LPC O-20:0

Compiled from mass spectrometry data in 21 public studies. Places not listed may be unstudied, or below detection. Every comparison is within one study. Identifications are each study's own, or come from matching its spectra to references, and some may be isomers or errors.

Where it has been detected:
  blood plasma (Mus musculus) | 4 studies
  liver (Mus musculus) | 3 studies
  blood plasma (Homo sapiens) | 2 studies
  blood plasma (Canis lupus familiaris) | 1 study
  HEK293 cells (Homo sapiens) | 1 study
  aortic valve (Homo sapiens) | 1 study
  blood (Homo sapiens) | 1 study
  HT-1080 cells (Homo sapiens) | 1 study
  small intestine (Mus musculus) | 1 study
  heart (Mus musculus) | 1 study
  epididymal adipose tissue (Mus musculus) | 1 study
  cerebral cortex (Mus musculus) | 1 study
  skeletal muscle (Mus musculus) | 1 study
  entorhinal cortex (Mus musculus) | 1 study
  primary visual cortex (Mus musculus) | 1 study
  cortical neurons (Mus musculus) | 1 study
  heart ventricle (Mus musculus) | 1 study
  feces (Mus musculus) | 1 study
  bone marrow-derived macrophages (Mus musculus) | 1 study

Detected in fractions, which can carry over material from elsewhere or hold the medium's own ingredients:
  kidney cortex, mitochondria (Rattus norvegicus) | 1 study

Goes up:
  tricuspid aortic valve tissue from female patients with fibro-calcific aortic valve disease | fibrotic vs mildly diseased section | 6.9x (n=6)
  tricuspid aortic valve tissue from female patients with fibro-calcific aortic valve disease | calcific vs mildly diseased section | 15x (n=6)
  tricuspid aortic valve tissue from male patients with fibro-calcific aortic valve disease | calcific vs mildly diseased section | 9.2x (n=8)
  bicuspid aortic valve tissue from female patients with fibro-calcific aortic valve disease | calcific vs mildly diseased section | 9.4x (n=4)
  bicuspid aortic valve tissue from male patients with fibro-calcific aortic valve disease | calcific vs mildly diseased section | 12x (n=4)
  blood plasma of adult male FVB/N mice | swim training (4 weeks) vs non-swimming | 1.8x (n=6)
  blood plasma of B16F10 melanoma-bearing C57BL/6 mice | SCD inhibitor CAY10566 vs vehicle, both on low oleic acid diet | 1.7x (n=6)
  blood plasma of 26-week-old female mice | alkylglycerol diet vs standard chow, in dilated cardiomyopathy | 2.3x (n=7)
  blood plasma of 26-week-old female mice | alkylglycerol diet vs standard chow, in non-transgenic mice | 2.4x (n=11)
  blood plasma of 26-week-old male mice | alkylglycerol diet vs standard chow, in dilated cardiomyopathy | 2.6x (n=8)
  human feces | colorectal cancer vs healthy controls | 3.2x (n=30)
  left ventricle heart tissue of mice | infarct region 3 h after ischemia/reperfusion vs sham control | 2x (n=6)
  left ventricle heart tissue of mice | infarct region 24 h after ischemia/reperfusion vs sham control | 2.5x (n=6)
  left ventricle heart tissue of mice | infarct region 3 days after ischemia/reperfusion vs sham control | 2.3x (n=6)
  left ventricle heart tissue of mice | border region 3 days after ischemia/reperfusion vs sham control | 2.1x (n=6)
  ventricles of 26-week-old female mice | alkylglycerol diet vs standard chow, in dilated cardiomyopathy | 2.8x (n=7)
  ventricles of 26-week-old female mice | alkylglycerol diet vs standard chow, in non-transgenic mice | 2.1x (n=11)
  ventricles of 26-week-old male mice | alkylglycerol diet vs standard chow, in dilated cardiomyopathy | 2.5x (n=8)
  ventricles of 26-week-old male mice | alkylglycerol diet vs standard chow, in non-transgenic mice | 2.8x (n=7)

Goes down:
  blood plasma of fasted adult Beagle dogs in the tetracosactide study | tetracosactide (25 weeks) vs before treatment | 2.2x (n=6)
  blood plasma of adult male FVB/NJ mice | streptozotocin-induced diabetes (16 weeks) vs non-diabetic vehicle | 2.3x (n=6)
  bone marrow-derived macrophages from mice | LPS plus IFNγ vs untreated | 3.8x (n=4)